== 5'-3' exoribonuclease 2 (XRN2) in Arabidopsis thaliana [Q9FQ02] ==

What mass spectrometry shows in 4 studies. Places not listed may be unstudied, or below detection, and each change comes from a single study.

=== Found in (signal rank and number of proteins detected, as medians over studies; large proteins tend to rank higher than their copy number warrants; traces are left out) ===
  embryo; rank 120 of 1900 (1 study)

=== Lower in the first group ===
  nitrogen starvation vs control with nitrogen, in Arabidopsis thaliana Col-0 plants: 5.4-fold (n=4)

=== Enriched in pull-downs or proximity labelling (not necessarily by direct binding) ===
  VRN1-FLAG line #37 IP vs IP in wild type without the transgene, in anti-FLAG immunoprecipitates from crosslinked nuclei of Arabidopsis thaliana seedlings: 6.3-fold (n=2)

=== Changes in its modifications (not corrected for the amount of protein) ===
  S451 phosphorylation (Q9FQ02): phosphate vs phosphate-starved, in Arabidopsis thaliana suspension cell cultures: 6.5-fold higher (n=4)
  S451 phosphorylation (Q9FQ02): phosphite vs phosphate-starved, in Arabidopsis thaliana suspension cell cultures: 4-fold higher (n=3)
  S456 phosphorylation (Q9FQ02): phosphate vs phosphate-starved, in Arabidopsis thaliana suspension cell cultures: 9.1-fold higher (n=4)
  S456 phosphorylation (Q9FQ02): phosphite vs phosphate-starved, in Arabidopsis thaliana suspension cell cultures: 5.3-fold higher (n=3)
  S461 phosphorylation (Q9FQ02): phosphite vs phosphate-starved, in Arabidopsis thaliana suspension cell cultures: 4.1-fold higher (n=3)
  S462 phosphorylation (Q9FQ02): phosphate vs phosphate-starved, in Arabidopsis thaliana suspension cell cultures: 7.4-fold higher (n=4)